# Danio rerio Condensin-2 complex subunit H2 (ncaph2)

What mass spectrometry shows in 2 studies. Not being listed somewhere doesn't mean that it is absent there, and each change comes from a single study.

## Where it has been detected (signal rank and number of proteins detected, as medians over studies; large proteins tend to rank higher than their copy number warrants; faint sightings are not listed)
• embryo [no. 2100 of 3800 (1 study)]

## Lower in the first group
• day 28 (late stationary phase) vs day 4 (early exponential phase) — zebrafish PAC2 embryonic cell line cultured cells — quantified only in day 4 (n=3)
• day 18 (early stationary phase) vs day 7 (mid-exponential phase) — zebrafish PAC2 embryonic cell line cultured cells — quantified only in day 7 (n=3)